Saccharomyces cerevisiae Iron transport multicopper oxidase FET5 (FET5)

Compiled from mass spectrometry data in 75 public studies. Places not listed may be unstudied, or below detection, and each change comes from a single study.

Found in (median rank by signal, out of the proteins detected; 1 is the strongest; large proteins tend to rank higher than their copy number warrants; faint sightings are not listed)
- meiotic cells	rank 470 of 2600 (1 study)
- cultured cells	rank 1500 of 3400 (62 studies, middle half 1200 to 1800)
- colonies	rank 1500 of 2500 (1 study)

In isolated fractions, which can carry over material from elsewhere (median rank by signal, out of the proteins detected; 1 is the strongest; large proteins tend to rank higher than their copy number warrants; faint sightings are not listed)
- cultured cells, vacuolar membrane	rank 48 of 2600 (1 study)
- cultured cells, vacuoles	rank 83 of 1600 (4 studies, 75 to 120)
- cultured cells, ER membranes, Elo3 immunoisolation	rank 300 of 2100 (1 study)
- cultured cells, ER membranes, Rtn1 immunoisolation	rank 350 of 2300 (1 study)
- cultured cells, 6,000 g pellet	rank 570 of 4000 (1 study)
- cultured cells, nucleus	rank 630 of 3400 (1 study)
- cultured cells, 12,000 g pellet	rank 690 of 3600 (1 study)
- cultured cells, mitochondria	rank 670 of 2800 (3 studies, 580 to 1100)
- cultured cells, carbonate-washed membranes	rank 710 of 2900 (1 study)
- cultured cells, insoluble fraction	rank 750 of 3200 (2 studies, 580 to 920)
- cultured cells, 3,000 g pellet	rank 950 of 3900 (1 study)
- cultured cells, 24,000 g pellet	rank 980 of 3400 (1 study)
- cultured cells, 1,000 g pellet	rank 1100 of 3900 (1 study)

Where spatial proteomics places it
- vacuole (UniProt gives cell membrane)	yeast cells

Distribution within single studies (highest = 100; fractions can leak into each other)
- fractions of cultured cells: ER membranes, Rtn1 immunoisolation 100, carbonate-washed membranes 77, crude membranes 34, whole 14
- fractions of cultured cells: 6,000 g pellet 100, 12,000 g pellet 57, 3,000 g pellet 56, 1,000 g pellet 44, down to cytosol 1

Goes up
- replicatively aged vs young cells, both in normal 2% dextrose — whole-cell extracts of Saccharomyces cerevisiae cells sorted by replicative age — 5.5-fold (n=3)
- ups1Δ vs wild type — Saccharomyces cerevisiae cells grown in synthetic complete glucose medium — 2.3-fold (n=4)
- 10 h vs 0 h in sporulation medium — diploid SK1 budding yeast cells — 2.3-fold (n=3)
- ethanol vs glucose as carbon source, wild type — Saccharomyces cerevisiae cells — 1.8-fold (n=4)

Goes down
- ndt80 deletion vs wild type, both at 10 h in sporulation medium — diploid SK1 budding yeast cells — 1.8-fold (n=3)

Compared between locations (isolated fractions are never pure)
- Elo3-isolated ER membranes vs whole cell lysate — Saccharomyces cerevisiae cells expressing Elo3 bait grown in SCD complete medium — 12-fold higher (n=3)
- Rtn1-isolated ER membranes vs whole cell lysate — Saccharomyces cerevisiae cells expressing Rtn1 bait grown in SCD complete medium — 11-fold higher (n=3)